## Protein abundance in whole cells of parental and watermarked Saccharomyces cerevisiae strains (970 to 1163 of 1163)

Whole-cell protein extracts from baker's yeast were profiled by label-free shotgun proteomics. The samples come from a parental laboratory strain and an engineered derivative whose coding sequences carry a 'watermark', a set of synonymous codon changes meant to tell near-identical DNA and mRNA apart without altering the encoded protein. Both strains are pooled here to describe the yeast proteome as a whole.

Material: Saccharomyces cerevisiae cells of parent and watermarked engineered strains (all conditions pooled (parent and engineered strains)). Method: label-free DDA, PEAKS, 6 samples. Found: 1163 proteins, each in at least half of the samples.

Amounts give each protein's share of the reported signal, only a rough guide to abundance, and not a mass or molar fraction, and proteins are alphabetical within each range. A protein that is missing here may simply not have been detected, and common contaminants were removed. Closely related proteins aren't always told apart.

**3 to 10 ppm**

| gene name | protein id | protein name |
| --- | --- | --- |
| AAP1 | P37898 | Alanine/arginine aminopeptidase |
| ACP1 | P32463 | Acyl carrier protein, mitochondrial |
| ADE8 | P04161 | Phosphoribosylglycinamide formyltransferase |
| ADI1 | Q03677 | Acireductone dioxygenase |
| AIM41 | Q12032 | Altered inheritance of mitochondria protein 41, mitochondrial |
| APL5 | Q08951 | AP-3 complex subunit delta |
| APM3 | P38153 | AP-3 complex subunit mu |
| ARL1 | P38116 | ADP-ribosylation factor-like protein 1 |
| ATP11 | P32453 | Protein ATP11, mitochondrial |
| BBC1 | P47068 | Myosin tail region-interacting protein MTI1 |
| BCH1 | Q05029 | Protein BCH1 |
| BCP1 | Q06338 | Protein BCP1 |
| BFR2 | Q06631 | Protein BFR2 |
| BMH2 | P34730 | Protein BMH2 |
| BNA6 | P43619 | Nicotinate-nucleotide pyrophosphorylase [carboxylating] |
| CAB2 | P40506 | Phosphopantothenate--cysteine ligase CAB2 |
| CDC1 | P40986 | Cell division control protein 1 |
| CDC12 | P32468 | Cell division control protein 12 |
| CDC39 | P25655 | General negative regulator of transcription subunit 1 |
| CDC73 | Q06697 | Cell division control protein 73 |
| CHD1 | P32657 | Chromo domain-containing protein 1 |
| CIR1 | P42940 | Probable electron transfer flavoprotein subunit beta |
| CIR2 | Q08822 | Probable electron transfer flavoprotein-ubiquinone oxidoreductase, mitochondrial |
| COQ5 | P49017 | 2-methoxy-6-polyprenyl-1,4-benzoquinol methylase, mitochondrial |
| CSL4 | P53859 | Exosome complex component CSL4 |
| CSR1 | Q06705 | Phosphatidylinositol transfer protein CSR1 |
| CYM1 | P32898 | Presequence protease, mitochondrial |
| DAL2 | P25335 | Allantoicase |
| DDP1 | Q99321 | Diphosphoinositol polyphosphate phosphohydrolase DDP1 |
| DIS3 | Q08162 | Exosome complex exonuclease DIS3 |
| DUR1,2 | P32528 | Urea amidolyase |
| ECM29 | P38737 | Proteasome component ECM29 |
| EIS1 | Q05050 | Eisosome protein 1 |
| ELO3 | P40319 | Fatty acid elongase 3 |
| EMC2 | P47133 | ER membrane protein complex subunit 2 |
| EMI2 | Q04409 | Putative glucokinase-2 |
| EMP47 | P43555 | Protein EMP47 |
| EMP70 | P32802 | Transmembrane 9 superfamily member 1 |
| ENT5 | Q03769 | Epsin-5 |
| ERG8 | P24521 | Phosphomevalonate kinase |
| ESS1 | P22696 | Peptidyl-prolyl cis-trans isomerase ESS1 |
| ETR1 | P38071 | Enoyl-[acyl-carrier-protein] reductase, mitochondrial |
| FCY1 | Q12178 | Cytosine deaminase |
| FMP41 | P53889 | Oxaloacetate tautomerase FMP41, mitochondrial |
| GCD7 | P32502 | Translation initiation factor eIF2B subunit beta |
| GLO2 | Q05584 | Hydroxyacylglutathione hydrolase, cytoplasmic isozyme |
| GOS1 | P38736 | Golgi SNAP receptor complex member 1 |
| GRX8 | Q05926 | Glutaredoxin-8 |
| HBN1 | Q96VH4 | Putative nitroreductase HBN1 |
| HPA3 | P39979 | D-amino-acid N-acetyltransferase HPA3 |
| HXT4 | P32467 | Low-affinity glucose transporter HXT4 |
| IKI3 | Q06706 | Elongator complex protein 1 |
| ISW1 | P38144 | ISWI chromatin-remodeling complex ATPase ISW1 |
| KTR3 | P38130 | Probable mannosyltransferase KTR3 |
| LCB2 | P40970 | Serine palmitoyltransferase 2 |
| LOC1 | P43586 | 60S ribosomal subunit assembly/export protein LOC1 |
| LSM6 | Q06406 | LSM complex subunit LSM6 |
| MCM3 | P24279 | DNA replication licensing factor MCM3 |
| MET2 | P08465 | Homoserine O-acetyltransferase |
| MHT1 | Q12525 | Homocysteine S-methyltransferase 1 |
| MIC60 | P36112 | MICOS complex subunit MIC60 |
| MNN2 | P38069 | Alpha-1,2-mannosyltransferase MNN2 |
| MPD2 | Q99316 | Protein disulfide isomerase MPD2 |
| MRP8 | P35719 | Uncharacterized protein MRP8 |
| MRPL3 | P36516 | Large ribosomal subunit protein mL44 |
| MSC6 | Q08818 | Meiotic sister-chromatid recombination protein 6, mitochondrial |
| MTR4 | P47047 | ATP-dependent RNA helicase DOB1 |
| NMA111 | P53920 | Pro-apoptotic serine protease NMA111 |
| NMD3 | P38861 | 60S ribosomal export protein NMD3 |
| NOP12 | Q08208 | Nucleolar protein 12 |
| NOP9 | P47077 | Nucleolar protein 9 |
| NOT5 | Q12514 | General negative regulator of transcription subunit 5 |
| NPR1 | P22211 | Nitrogen permease reactivator protein |
| NUP170 | P38181 | Nucleoporin NUP170 |
| OPI10 | Q08202 | Protein OPI10 |
| PAF1 | P38351 | RNA polymerase II-associated protein 1 |
| PAN1 | P32521 | Actin cytoskeleton-regulatory complex protein PAN1 |
| PBP1 | P53297 | PAB1-binding protein 1 |
| PGA2 | P53903 | Processing of GAS1 and ALP protein 2 |
| PGM2 | P37012 | Phosphoglucomutase 2 |
| PHO13 | P19881 | 4-nitrophenylphosphatase |
| PIM1 | P36775 | Lon protease homolog, mitochondrial |
| PPT1 | P53043 | Serine/threonine-protein phosphatase T |
| PRD1 | P25375 | Saccharolysin |
| PSG1 | P36081 | PMA1 stabilization in the Golgi protein 1 |
| PTH2 | P34222 | Peptidyl-tRNA hydrolase 2 |
| PUP1 | P25043 | Proteasome subunit beta type-2 |
| RDL2 | Q08742 | Thiosulfate sulfurtransferase RDL2, mitochondrial |
| RFC1 | P38630 | Replication factor C subunit 1 |
| RGD1 | P38339 | RHO GTPase-activating protein RGD1 |
| RHB1 | P25378 | GTP-binding protein RHB1 |
| RIB5 | P38145 | Riboflavin synthase |
| RPB11 | P38902 | DNA-directed RNA polymerase II subunit RPB11 |
| RPN7 | Q06103 | 26S proteasome regulatory subunit RPN7 |
| RQC2 | Q12532 | Ribosome quality control complex subunit 2 |
| RRP45 | Q05636 | Exosome complex component RRP45 |
| RSA4 | P25382 | Ribosome assembly protein 4 |
| RSM28 | Q03430 | Small ribosomal subunit protein mS46 |
| RSM7 | P47150 | Small ribosomal subunit protein uS7m |
| RSR1 | P13856 | Ras-related protein RSR1 |
| RVS161 | P25343 | Reduced viability upon starvation protein 161 |
| SCW4 | P53334 | Probable family 17 glucosidase SCW4 |
| SDO1 | Q07953 | Ribosome maturation protein SDO1 |
| SDS22 | P36047 | Protein phosphatase 1 regulatory subunit SDS22 |
| SEC17 | P32602 | Alpha-soluble NSF attachment protein |
| SEC18 | P18759 | Vesicular-fusion protein SEC18 |
| SEC7 | P11075 | ADP-ribosylation factor guanine nucleotide-exchange factor SEC7 |
| SFH1 | Q06168 | Chromatin structure-remodeling complex subunit SFH1 |
| SMM1 | P53720 | tRNA-dihydrouridine(20) synthase [NAD(P)+] |
| SNF7 | P39929 | Vacuolar-sorting protein SNF7 |
| SOL2 | P37262 | 6-phosphogluconolactonase-like protein 2 |
| SPN1 | Q06505 | Transcription factor SPN1 |
| SPT4 | P32914 | Transcription elongation factor SPT4 |
| SRP40 | P32583 | Suppressor protein SRP40 |
| SRP54 | P20424 | Signal recognition particle subunit SRP54 |
| SRY1 | P36007 | L-threo-3-hydroxyaspartate ammonia-lyase |
| SSM4 | P40318 | ERAD-associated E3 ubiquitin-protein ligase DOA10 |
| STH1 | P32597 | Nuclear protein STH1/NPS1 |
| SVL3 | Q03088 | Styryl dye vacuolar localization protein 3 |
| SYP1 | P25623 | Suppressor of yeast profilin deletion |
| TAE1 | P38340 | Alpha N-terminal protein methyltransferase 1 |
| TCD2 | P36101 | tRNA threonylcarbamoyladenosine dehydratase 2 |
| TIM13 | P53299 | Mitochondrial import inner membrane translocase subunit TIM13 |
| TMA22 | P47089 | Translation machinery-associated protein 22 |
| TRP4 | P07285 | Anthranilate phosphoribosyltransferase |
| TWF1 | P53250 | Twinfilin-1 |
| TY2B-DR2 | Q03494 | Transposon Ty2-DR2 Gag-Pol polyprotein |
| UTP10 | P42945 | U3 small nucleolar RNA-associated protein 10 |
| UTP18 | P40362 | U3 small nucleolar RNA-associated protein 18 |
| UTP20 | P35194 | U3 small nucleolar RNA-associated protein 20 |
| UTP22 | P53254 | U3 small nucleolar RNA-associated protein 22 |
| VTC4 | P47075 | Vacuolar transporter chaperone complex subunit 4 |
| VTI1 | Q04338 | t-SNARE VTI1 |
| YAR1 | P46683 | Ankyrin repeat-containing protein YAR1 |
| YBT1 | P32386 | ATP-dependent bile acid permease |
| YCK2 | P23292 | Casein kinase I homolog 2 |
| YDL144C | Q07589 | Uncharacterized protein YDL144C |
| YET1 | P35723 | Endoplasmic reticulum transmembrane protein 1 |
| YME2 | P32843 | Mitochondrial escape protein 2 |
| YMR027W | Q04371 | Damage-control phosphatase YMR027W |
| YMR074C | Q04773 | Uncharacterized protein YMR074C |
| YOL057W | Q08225 | Probable dipeptidyl peptidase 3 |
| YTA12 | P40341 | Mitochondrial inner membrane m-AAA protease component YTA12 |
| YTM1 | Q12024 | Ribosome biogenesis protein YTM1 |

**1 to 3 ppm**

| gene | protein id | name |
| --- | --- | --- |
| ARD1 | P07347 | N-terminal acetyltransferase A complex catalytic subunit ARD1 |
| CEM1 | P39525 | 3-oxoacyl-[acyl-carrier-protein] synthase homolog |
| CKB2 | P38930 | Casein kinase II subunit beta' |
| CSE1 | P33307 | Importin alpha re-exporter |
| DFM1 | Q12743 | DER1-like family member protein 1 |
| DJP1 | P40564 | DnaJ-like protein 1 |
| GPI17 | Q04080 | GPI transamidase component GPI17 |
| GTT1 | P40582 | Glutathione S-transferase 1 |
| GUT2 | P32191 | Glycerol-3-phosphate dehydrogenase, mitochondrial |
| KEL1 | P38853 | Kelch repeat-containing protein 1 |
| KRE6 | P32486 | Beta-glucan synthesis-associated protein KRE6 |
| MRP13 | P12686 | Small ribosomal subunit protein mS27 |
| NIC96 | P34077 | Nucleoporin NIC96 |
| NOB1 | Q08444 | 20S-pre-rRNA D-site endonuclease NOB1 |
| NUP133 | P36161 | Nucleoporin NUP133 |
| NUP157 | P40064 | Nucleoporin NUP157 |
| PHO8 | P11491 | Repressible alkaline phosphatase |
| PMR1 | P13586 | Calcium-transporting ATPase 1 |
| PPZ1 | P26570 | Serine/threonine-protein phosphatase PP-Z1 |
| RCK2 | P38623 | Serine/threonine-protein kinase RCK2 |
| RET1 | P22276 | DNA-directed RNA polymerase III subunit RPC2 |
| RFC2 | P40348 | Replication factor C subunit 2 |
| RFC4 | P40339 | Replication factor C subunit 4 |
| RIB1 | P38066 | GTP cyclohydrolase-2 |
| RIX1 | P38883 | Pre-rRNA-processing protein RIX1 |
| RPA43 | P46669 | DNA-directed RNA polymerase I subunit RPA43 |
| RPB7 | P34087 | DNA-directed RNA polymerase II subunit RPB7 |
| RSM22 | P36056 | Ribosome assembly protein RSM22, mitochondrial |
| SFA1 | P32771 | S-(hydroxymethyl)glutathione dehydrogenase |
| SHS1 | Q07657 | Seventh homolog of septin 1 |
| STO1 | P34160 | Nuclear cap-binding protein complex subunit 1 |
| TPS3 | P38426 | Trehalose synthase complex regulatory subunit TPS3 |
| TRS31 | Q03337 | Trafficking protein particle complex subunit 31 |
| TYR1 | P20049 | Prephenate dehydrogenase [NADP(+)] |
| UTP13 | Q05946 | U3 small nucleolar RNA-associated protein 13 |
| UTP8 | P53276 | U3 small nucleolar RNA-associated protein 8 |
| YCR087C-A | P37263 | UPF0743 protein YCR087C-A |
| YOR283W | Q12040 | Broad-specificity phosphatase YOR283W |
| YPR148C | Q06523 | Uncharacterized protein YPR148C |
| YPR172W | Q06608 | Pyridoxamine 5'-phosphate oxidase homolog |

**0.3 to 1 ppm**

| gene | protein id | protein name |
| --- | --- | --- |
| CDC53 | Q12018 | Cell division control protein 53 |
| DCP2 | P53550 | m7GpppN-mRNA hydrolase |
| DST1 | P07273 | Transcription elongation factor S-II |
| EMC4 | P53073 | ER membrane protein complex subunit 4 |
| INP53 | Q12271 | Polyphosphatidylinositol phosphatase INP53 |
| MAK5 | P38112 | ATP-dependent RNA helicase MAK5 |
| MOT2 | P34909 | General negative regulator of transcription subunit 4 |
| NPY1 | P53164 | NAD-capped RNA hydrolase NPY1 |
| PXP2 | P47148 | Peroxisomal protein 2 |
| SKI3 | P17883 | Superkiller protein 3 |